Title: Aryl hydrocarbon receptor nuclear translocator (ARNT), Homo sapiens

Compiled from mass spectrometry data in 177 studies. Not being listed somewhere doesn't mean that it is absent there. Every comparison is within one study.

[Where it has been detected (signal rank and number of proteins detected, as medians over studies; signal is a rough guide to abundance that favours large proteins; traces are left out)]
• Kasumi-1 cells  no. 540 of 3000 (1 study)
• endothelial colony forming cells  no. 910 of 8300 (1 study)
• aortic endothelial cells  no. 1300 of 8600 (1 study)
• brain endothelial cells  no. 1400 of 8500 (1 study)
• liver endothelial cells  no. 1400 of 8400 (1 study)
• cardiac endothelial cells  no. 1500 of 8400 (1 study)
• lung endothelial cells  no. 1600 of 8500 (1 study)
• kidney endothelial cells  no. 1600 of 8500 (1 study)
• blood outgrowth endothelial cells  no. 1600 of 8300 (1 study)
• soleus muscle  no. 1600 of 5800 (1 study)
• KBM-7 cells  no. 2400 of 7500 (1 study)
• JJN-3 cells  no. 2800 of 8400 (1 study)
• D283 Med cells  no. 3000 of 9600 (1 study)
• adrenal gland  no. 2500 of 6300 (1 study)
• OV81.2 cells  no. 2700 of 7200 (1 study)
• prostate cancer organoids  no. 2700 of 7100 (1 study)
• MD55A3 cells  no. 3000 of 7700 (1 study)
• NCI-H929 cells  no. 3300 of 8500 (1 study)
• Hs 578T cells  no. 2900 of 5500 (1 study)
• cancer cell lines  no. 3400 of 7300 (1 study)
• LS180 cells  no. 4200 of 11000 (1 study)
• OCI-AML3 cells  no. 2700 of 4500 (2 studies, 1400 to 3900)
• A2780 cells  no. 3600 of 7600 (2 studies, 3000 to 4200)
• LP-1 cells  no. 3800 of 8100 (1 study)
• SK-N-BE(2) cells  no. 3700 of 7600 (1 study)
• colorectal cancer organoids  no. 3400 of 6400 (1 study)
• HMC3 cells  no. 3900 of 8100 (2 studies, 3500 to 4300)
• Jurkat cells  no. 3800 of 7600 (4 studies, 3200 to 6100)
• midbrain organoids  no. 3500 of 6300 (1 study)
• 22Rv1 cells  no. 3500 of 6200 (2 studies, 2900 to 4100)
• T2 cells  no. 3000 of 4700 (1 study)
• OPM-2 cells  no. 4000 of 8100 (1 study)
• NALM-6 cells  no. 4100 of 8100 (1 study)
• MM.1S cells  no. 3900 of 7600 (2 studies, 3600 to 4300)
• THP-1 cells  no. 3500 of 6100 (5 studies, 2800 to 4200)
• A375 cells  no. 4100 of 8100 (3 studies, 3900 to 4700)
• MDA-MB-468 cells  no. 4800 of 11000 (1 study)
• HEK293 cells  no. 4400 of 8700 (7 studies, 3800 to 6300)
• AMO-1 cells  no. 3500 of 5300 (1 study)
• ovarian clear cell carcinoma cells  no. 3800 of 6100 (1 study)
• melanoma cells  no. 4100 of 7400 (1 study)
• cultured breast cell line  no. 4000 of 6900 (1 study)
• RC-K8 cells  no. 4300 of 7800 (1 study)
• ARPE-19 cells  no. 4500 of 8300 (1 study)
• OCI-Ly1 cells  no. 4400 of 7900 (1 study)
• blastocyst  no. 3800 of 5800 (1 study)
• head and neck squamous cell carcinoma tumor  no. 4800 of 9200 (1 study)
• DAOY cells  no. 4200 of 7000 (1 study)
• 1321N1 cells  no. 5200 of 11000 (1 study)
• AML cells  no. 3900 of 6200 (2 studies, 3700 to 4200)
• MCF7 and T47D cells  no. 4400 of 7400 (1 study)
• U2OS cells  no. 4800 of 8700 (3 studies, 4400 to 6800)
• BT-549 cells  no. 4400 of 7500 (1 study)
• Mono-Mac-6 cells  no. 4000 of 6000 (1 study)
• HEK293T cells  no. 4500 of 7800 (11 studies, middle half 3100 to 5300)
• osteosarcoma cells  no. 4400 of 7100 (1 study)
• HFFF-TERT fibroblasts (Homo sapiens with human cytomegalovirus)  no. 3900 of 5800 (1 study)
• SUM159PT cells  no. 4300 of 6800 (2 studies, 4200 to 4400)
• PL-21 cells  no. 3900 of 5700 (1 study)
• CD4+ T cells  no. 4600 of 7700 (2 studies, 3900 to 5300)
• K562 cells  no. 4700 of 8200 (4 studies, 3900 to 5900)
• OCI-AML2 cells  no. 4100 of 6100 (1 study)
• MCF-7 cells  no. 4600 of 7800 (10 studies, middle half 3900 to 5200)
• HaCaT cells (Homo sapiens with Human alphaherpesvirus 1)  no. 4300 of 6600 (1 study)
• T-REx-293 cells  no. 5000 of 8900 (1 study)
• A549-ACE2 cells  no. 4200 of 6300 (1 study)
• OVCAR-8 cells  no. 4100 of 6000 (1 study)
• CD34+ hematopoietic stem/progenitor cells  no. 4500 of 7000 (1 study)
• lymphoma cell lines  no. 5100 of 9100 (1 study)
• mesenchymal stem cells  no. 4400 of 6900 (2 studies, 4300 to 4600)
• KYSE-270 cells  no. 4900 of 8300 (1 study)
• HCT116 cells  no. 5100 of 9000 (3 studies, 2200 to 5200)
• lentoid bodies  no. 5100 of 8700 (1 study)
• cultured cancer cells  no. 5000 of 8300 (1 study)
• BJ-5ta cells  no. 4400 of 6400 (1 study)
• MDA-MB-231 cells  no. 4900 of 7900 (4 studies, 3500 to 6100)
• Huh7 cells  no. 5800 of 11000 (1 study)
• fibroblasts  no. 4800 of 7300 (1 study)
• SH-SY5Y cells  no. 5400 of 9400 (3 studies, 5200 to 6200)
• fibroblasts (Homo sapiens with Murine respirovirus)  no. 4800 of 7300 (1 study)
• iPSC-derived midbrain progenitor cells  no. 4600 of 6700 (1 study)
• SW620 cells  no. 5000 of 7900 (1 study)
• gastric cancer cell lines  no. 4900 of 7500 (1 study)
• bone marrow mesenchymal stem cells  no. 4800 of 7100 (1 study)
• SK-MEL-28 cells  no. 5900 of 11000 (1 study)
• LM2 cells  no. 4900 of 7400 (1 study)
• OVCAR-3 cells  no. 5300 of 8700 (2 studies, 3700 to 6900)
• VCaP cells  no. 4800 of 7100 (1 study)
• embryonic stem cells  no. 5500 of 9300 (2 studies, 5400 to 5600)
• Ishikawa cells  no. 4700 of 6800 (1 study)
• iPSC-derived macrophages  no. 5500 of 9100 (1 study)
• glioblastoma cells  no. 4900 of 7200 (1 study)
• osteoblasts  no. 4900 of 7100 (1 study)
• A549 cells  no. 5300 of 8100 (3 studies, 5200 to 5300)
• OV231 cells  no. 5000 of 7200 (1 study)
• PC-3 cells  no. 5300 of 8300 (2 studies, 5100 to 5600)
• HaCaT cells  no. 5400 of 8400 (1 study)
• leukemic stem/progenitor cells  no. 5200 of 7800 (1 study)
• SW480 cells  no. 5300 of 8200 (2 studies, 4900 to 5800)
• embryoid bodies  no. 5800 of 9500 (1 study)
• Flp-In T-REx 293 cells  no. 5400 of 8300 (1 study)
• MV4-11 cells  no. 5100 of 7400 (1 study)
• mobilized peripheral blood CD34+ cells  no. 5400 of 8300 (1 study)
• NB1 cells  no. 5400 of 8300 (2 studies, 4600 to 6200)
• prostate cancer cells  no. 5900 of 9600 (1 study)
• TT cells  no. 5500 of 8100 (1 study)
• COR-L24 cells  no. 5600 of 8500 (1 study)
• induced pluripotent stem cells  no. 5500 of 8000 (6 studies, 4200 to 6700)
• NCI-H2030 cells  no. 5500 of 7900 (1 study)
• LNCaP cells  no. 5900 of 8800 (1 study)
• kidney tubular epithelial cells  no. 6000 of 9200 (1 study)
• HT-1080 cells  no. 6000 of 8900 (1 study)
• foreskin fibroblasts  no. 6200 of 9000 (1 study)
• iPSC-derived cardiomyocytes  no. 7500 of 11000 (1 study)

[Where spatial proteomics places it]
• nucleus  NCI-H1568 cells, NCI-H1975 cells, NCI-H2009 cells, Flp-In 293 cells, SGBS preadipocytes, THP-1 cells

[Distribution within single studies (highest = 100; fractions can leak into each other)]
• HCC1187 cells 100, LCC2 cells 87, MCF7 cells 85, BT-549 cells 78, down to HCC1937 cells 45
• HCC1599 cells 100, BT-549 cells 69, MDA-MB-453 cells 69, MDA-MB-468 cells 62, down to MDA-MB-231 cells 47
• MOLT-16 cells 100, NALL-1 cells 80, CCRF-HSB-2 cells 78, COG-LL-319h cells 75, down to NALM-16 cells 26

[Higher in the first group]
• 22Rv1 prostate cancer cells vs benign RWPE-1 cells, both in MEM — human 22Rv1 prostate cancer cells vs human RWPE-1 benign prostate epithelial cells — 1.7-fold (n=3)
• EBV infection (4 days) vs uninfected — primary B cells isolated from human peripheral blood and cultured — 1.4-fold (n=3)
• TGFB1 (10 ng/mL, 48 h) vs untreated — human HCCLM3 hepatocellular carcinoma cells — 2.2-fold (n=3)
• MLN4924 (2 µM, 24 h) vs DMSO — human HEK293T cells — 2.2-fold (n=3)
• MG132 (from 2 h after infection) vs no MG132, in vaccinia virus infection at 12 h — human HFFF-TERT fibroblasts — 1.5-fold (n=3)
• induced hepatocytes vs iPSCs, both control — induced hepatocytes differentiated from human iPSCs in culture vs human induced pluripotent stem cells — 4.4-fold (n=5)
• pitavastatin (24 h) vs DMSO, in BRAF-inhibitor resistant cells — human K029A melanoma cells — 1.3-fold (n=3)
• hepatocellular carcinoma tumor vs adjacent non-tumor tissue — liver tissue from patients with hepatocellular carcinoma — 2.2-fold (n=124)
• MALAT1 knockdown vs negative control — human LM3 hepatocellular carcinoma cells — quantified only in MALAT1 knockdown (n=3)
• 48 h after enzymatic dissociation vs undissociated monolayer — human induced pluripotent stem cell-derived retinal pigment epithelium monolayers — 1.4-fold (n=3)
• H2O2 (60 min) vs untreated — chromatin fraction of human U2OS cells — quantified only in H2O2 60 min (n=4)

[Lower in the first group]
• SARS-CoV-2 infection (24 h) vs uninfected — human A549-ACE2 cells — 1.4-fold (n=2)
• osteogenic induction for 14 days vs growth medium (day 0), mock control cells — human ASC/TERT1 adipose-derived mesenchymal stem cells carrying an empty vector — 1.6-fold (n=3)
• alpha variant SARS-CoV-2 (3 days) vs not infected — human Calu-3 lung adenocarcinoma cells — 1.3-fold (n=3)
• ancestral SARS-CoV-2 (7 days) vs not infected — human Calu-3 lung adenocarcinoma cells — 1.4-fold (n=3)
• alpha variant SARS-CoV-2 (7 days) vs not infected — human Calu-3 lung adenocarcinoma cells — 1.5-fold (n=3)
• cortical organoids (IDMA medium) vs undifferentiated iPSCs — 10-week cortical organoids differentiated from human induced pluripotent stem cells vs human induced pluripotent stem cells (UCLiOO017-A-1 line) — quantified only in iPSC (n=3)
• CB039 (24 h) vs DMSO — human HCT-116 colon cancer cells — 3.4-fold (n=4)
• CB093 (24 h) vs DMSO — human HCT-116 colon cancer cells — 1.7-fold (n=4)
• BI03058451 (1 µM, 24 h) vs DMSO — human HEK293 cells — 1.4-fold (n=3)
• narciclasine (24 h) vs DMSO — human HMC3 microglial cells — 1.5-fold (n=3)
• Torin2 (24 h) vs DMSO — human HMC3 microglial cells — 1.5-fold (n=3)
• MERS-CoV infection (24 h) vs mock — human Huh7 hepatoma cells — 1.4-fold (n=3)
• day 7 of neuronal induction vs undifferentiated iPSCs — human iPSC-derived cells carrying doxycycline-inducible NGN2, cultured feeder-free — quantified only in iPSC (n=3)
• day 14 of neuronal induction vs undifferentiated iPSCs — human iPSC-derived cells carrying doxycycline-inducible NGN2, cultured feeder-free — 4-fold (n=3)
• day 7 of neuronal differentiation vs undifferentiated iPSCs — human KOLF2.1J iPSCs differentiated into neurons in culture — 2.2-fold (n=5)
• day 10 of neuronal differentiation vs undifferentiated iPSCs — human KOLF2.1J iPSCs differentiated into neurons in culture — 3.5-fold (n=5)
• day 14 of neuronal differentiation vs undifferentiated iPSCs — human KOLF2.1J iPSCs differentiated into neurons in culture — 5.4-fold (n=5)
• day 11 of differentiation vs day 0 iPSCs — human Ff-I01 iPSCs differentiated into hepatocyte-like cells in 2D culture — 1.5-fold (n=3)
• day 13 of differentiation vs day 0 iPSCs — human Ff-I01 iPSCs differentiated into hepatocyte-like cells in 2D culture — 1.6-fold (n=3)
• day 17 of differentiation vs day 0 iPSCs — human Ff-I01 iPSCs differentiated into hepatocyte-like cells in 2D culture — 2.2-fold (n=2)
• day 21 of differentiation vs day 0 iPSCs — human Ff-I01 iPSCs differentiated into hepatocyte-like cells in 2D culture — 1.7-fold (n=3)
• apical-out suspension culture vs Matrigel culture, both in differentiation medium for 6 days — human jejunal enteroids derived from adult stem cells — 2.4-fold (n=4)
• lymphocyte-rich hepatocellular carcinoma vs adjacent normal tissue — formalin-fixed paraffin-embedded liver tissue from patients with hepatocellular carcinoma — 2.1-fold (n=13)
• compound T (48 h) vs DMSO — human LNCaP cells — 2.3-fold (n=3)
• long-term estrogen-deprived (LTED) vs parental, both serum-starved and unstimulated — human MCF7 breast cancer cells — 2.1-fold (n=3)
• long-term estrogen-deprived (LTED) cells in their own estrogen-free medium vs parental cells in normal medium — human MCF7 breast cancer cells — 1.5-fold (n=3)
• palbociclib (7 days) vs DMSO, serum-free medium for the last 24 h — human MDA-MB-231 breast cancer cells — 1.3-fold (n=3)
• radioresistant vs parental (radiosensitive) — human MDA-MB-231 triple-negative breast cancer cells — 1.8-fold (n=3)
• dexamethasone plus spironolactone 10 µM vs solvent control — human MM1.S multiple myeloma cells — 1.9-fold (n=4)
• E14 (1 µM, 18 h) vs DMSO — human MM.1S multiple myeloma cells — 1.8-fold (n=4)
• compound T (48 h) vs DMSO — human PC3 cells — 1.7-fold (n=3)
• 10 µM TBBPA vs DMSO (8 days) — in vitro differentiated human SGBS adipocytes — 2.7-fold (n=4)
• 10-fold excess cysteine vs complete medium (24 h) — human SKBR3 cells — 1.5-fold (n=3)
• acidic pH 6.4 vs pH 7.4, both in hypoxia — human SW1222 colorectal cancer cells — 1.6-fold (n=3)
• 20 nm ammonium gold nanoparticles (15 µg/mL, 24 h) vs untreated — undifferentiated human THP-1 monocytic cells — 2.3-fold (n=3)
• MVA infection (12 h) vs mock-infected (12 h) — PMA-differentiated human THP-1 macrophages — 1.5-fold (n=2)
• MVA infection with cytosine arabinoside (12 h) vs mock-infected (12 h) — PMA-differentiated human THP-1 macrophages — 1.4-fold (n=2)

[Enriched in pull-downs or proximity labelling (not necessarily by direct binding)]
• BRD9-TurboID vs mCherry-TurboID control — streptavidin pull-downs of biotinylated proteins from human A549 cells expressing BRD9-TurboID vs streptavidin pull-downs of biotinylated proteins from human A549 cells expressing mCherry-TurboID — 3.6-fold (n=3)
• modified AMANZI A RNA pull-down vs sense control RNA pull-down — RNA pull-downs from nuclear extract of human cultured cells — 2.4-fold (n=3)
• unmodified AMANZI A RNA pull-down vs sense control RNA pull-down — RNA pull-downs from nuclear extract of human cultured cells — 2.3-fold (n=3)
• BirA*-GR pull-down vs BirA* alone, both with dexamethasone — BioID streptavidin pull-downs of BirA*-GR from human Flp-In T-REx 293 cells vs streptavidin pull-downs of BirA* control from human Flp-In T-REx 293 cells — 11-fold (n=2)
• IQGAP3 promoter region 1 DNA pull-down vs control pull-down — biotinylated DNA pull-downs from nuclear extracts of human glioblastoma stem cells — 8.1-fold (n=2)
• IQGAP3 promoter region 2 DNA pull-down vs control pull-down — biotinylated DNA pull-downs from nuclear extracts of human glioblastoma stem cells — 9.4-fold (n=2)
• GlcNAz labeling vs no GlcNAz — GlcNAz click-chemistry pull-downs from human HEK293T cells — 4.4-fold (n=3)
• BirA*-CoREST1 pull-down vs BirA*-NLS — streptavidin pull-downs from human HEK293T cells transiently expressing BirA* fusion proteins — 2.2-fold (n=3)
• N-terminal BirA-PAX3-FOXO1 proximity labelling vs BirA alone — streptavidin pull-downs of biotinylated proteins from human HEK293T cells — quantified only in N-BirA PAX3-FOXO1 (n=4)
• C-terminal BirA-PAX3-FOXO1 proximity labelling vs BirA alone — streptavidin pull-downs of biotinylated proteins from human HEK293T cells — quantified only in C-BirA PAX3-FOXO1 (n=4)
• BioID-Myc-EYA4 pull-down vs BioID-Myc alone — streptavidin pull-downs of biotinylated proteins from human HEK293T cells expressing BioID-Myc constructs — 4.2-fold (n=4)
• MAFG miniTurbo pull-down (DMSO) vs NLS-miniTurbo control — streptavidin pull-downs of biotinylated proteins from human HEK293T cells expressing miniTurbo fusions — 10-fold (n=2)
• ZNF746 miniTurbo pull-down (DMSO) vs NLS-miniTurbo control — streptavidin pull-downs of biotinylated proteins from human HEK293T cells expressing miniTurbo fusions — quantified only in ZNF746 DMSO (n=3)
• IRF9-TurboID vs TurboID-GFP, both with IFN-α2 for 120 min — streptavidin pull-downs of biotinylated proteins from human MRC-5/hTERT lung fibroblasts expressing TurboID fusions — quantified only in IRF9 120 min (n=3)
• C/EBPα p42-BirA vs BirA alone — neutravidin pull-downs of biotinylated proteins from human NB4 cells expressing BirA ligase — 10-fold (n=8)
• C/EBPα p30-BirA vs BirA alone — neutravidin pull-downs of biotinylated proteins from human NB4 cells expressing BirA ligase — 4.3-fold (n=4)
• SUMO2/3 pull-down vs IgG control pull-down, vehicle-treated — RIME chromatin pull-downs from human VCaP cells — quantified only in SUMO DMSO vehicle (n=3)
• AR pull-down vs normal rabbit serum control pull-down, both with DHT for 2 h — RIME chromatin pull-downs from human VCaP cells — quantified only in AR DMSO DHT (n=3)

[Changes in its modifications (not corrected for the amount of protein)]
• K58 acetylation (P27540): KANSL2 knockout vs wild type — human JJN3 multiple myeloma cells — 1.6-fold higher (n=4)
• S68 phosphorylation (P27540): vvDD-IL2 vaccinia virus infection vs mock — human PANC-1 pancreatic carcinoma cells — 1.4-fold higher (n=4)
• S77 phosphorylation (P27540): MRTX1257 (72 h) vs DMSO — human NCI-H358 lung cancer cells — 1.6-fold higher (n=4)
• S77 phosphorylation (P27540): Salmonella infection (30 min) vs uninfected — human HCT116 cells — 1.6-fold higher (n=3)
• S77 phosphorylation (P27540): monkeypox virus infection (24 h) vs mock — human foreskin fibroblast HFF-1 cells — 2.1-fold lower (n=5)
• S77 phosphorylation (P27540): cisplatin for 24 h vs untreated, V5-CT45 cells — human OVCAR5 ovarian cancer cells — 1.9-fold higher (n=4)
• S77 phosphorylation (P27540): vvDD-IL2 vaccinia virus infection vs mock — human PANC-1 pancreatic carcinoma cells — 1.3-fold lower (n=4)
• S77 phosphorylation (P27540): DYRK1B-SFB overexpression (doxycycline, 36 h) vs DYRK1B control line — human RPE1 epithelial cells — 1.4-fold higher (n=2)